# Gallus gallus LSM8 U6 snRNA-associated Sm-like protein LSm8

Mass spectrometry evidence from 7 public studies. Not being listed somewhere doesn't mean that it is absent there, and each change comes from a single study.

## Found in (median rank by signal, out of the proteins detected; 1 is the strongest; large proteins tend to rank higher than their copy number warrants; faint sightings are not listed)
chondrogenic micromass culture — #890 of 5900 (1 study)
midbrain — #970 of 5800 (1 study)
brain — #1300 of 6300 (1 study)
liver — #1500 of 5300 (1 study)
DT40 cells — #1700 of 5100 (2 studies, 1600 to 1700)
bursa of Fabricius (Gallus gallus with Reticuloendotheliosis virus) — #3300 of 5600 (1 study)